## yfiB Outer-membrane lipoprotein YfiB, Pseudomonas aeruginosa

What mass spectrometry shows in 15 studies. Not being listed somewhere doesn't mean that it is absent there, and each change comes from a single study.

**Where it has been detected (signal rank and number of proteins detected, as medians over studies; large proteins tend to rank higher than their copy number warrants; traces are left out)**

- cultured cells: no. 1000 of 2800 (10 studies, middle half 580 to 1200)
- cultured cells (Pseudomonas aeruginosa with Pseudomonas phage WCHPA-P1): no. 1200 of 3400 (1 study)
- cultured cells (Pseudomonas aeruginosa with Pseudomonas phage phiKZ): no. 1700 of 3000 (2 studies, 1600 to 1800)
- intracellular in epithelial cells (Pseudomonas aeruginosa with Homo sapiens): no. 2400 of 4200 (1 study)

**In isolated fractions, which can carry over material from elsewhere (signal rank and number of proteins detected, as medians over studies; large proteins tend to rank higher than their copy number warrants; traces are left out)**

- cultured cells, membranes: no. 190 of 2000 (2 studies, 130 to 250)
- cultured cells, extracellular vesicles: no. 310 of 1500 (2 studies, 280 to 340)

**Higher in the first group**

- Pseudomonas aeruginosa clinical isolate LESB58 grown in cation-adjusted Mueller-Hinton broth | hydrogen peroxide (2 h) vs untreated 2 h control | 1.6× (n=4)
- Pseudomonas aeruginosa clinical isolate LESB58 grown in cation-adjusted Mueller-Hinton broth | carbenicillin (4 h) vs untreated 4 h control | 2.2× (n=4)